## Palmitoyltransferase (ZDHHC20), Gallus gallus

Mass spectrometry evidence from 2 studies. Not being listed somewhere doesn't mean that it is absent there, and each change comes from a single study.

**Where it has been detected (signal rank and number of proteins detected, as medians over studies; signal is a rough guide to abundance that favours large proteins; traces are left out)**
brain	#3800 of 6300 (1 study)
chondrogenic micromass culture	#3700 of 5900 (1 study)

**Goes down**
day 6 vs day 1 of chondrogenic culture [chondrogenic micromass cultures from chicken embryonic limb bud chondroprogenitor cells]: 1.9× (n=3)